Title: rcm-1 (RCM-1), Neurospora crassa

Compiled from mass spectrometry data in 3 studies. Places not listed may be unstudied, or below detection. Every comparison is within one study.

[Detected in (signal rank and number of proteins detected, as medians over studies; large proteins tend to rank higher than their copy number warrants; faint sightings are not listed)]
* conidia [no. 1500 of 3600 (1 study)]
* mycelium [no. 1700 of 3600 (1 study)]
* cultured cells [no. 1800 of 3200 (2 studies, 1600 to 2000)]